## Cricetulus griseus Far1 (Fatty acyl-CoA reductase)

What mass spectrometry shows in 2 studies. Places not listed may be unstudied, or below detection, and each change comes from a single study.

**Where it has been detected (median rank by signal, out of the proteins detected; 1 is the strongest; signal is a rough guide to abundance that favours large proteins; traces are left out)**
• CHO-K1GS cells: rank 1400 of 4700 (1 study)
• CHO-K1 cells: rank 2000 of 5000 (2 studies, 1700 to 2200)

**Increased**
• monoclonal antibody-producing CHO-K1 cells grown in serum-free suspension culture; temperature shift to 31 °C (24 h after shift) vs 37 °C control: 2x (n=3)

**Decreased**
• non-antibody-producing CHO-K1GS cells grown in shake-flask culture; stationary phase (168 h) vs exponential growth phase (96 h): 4.1x (n=4)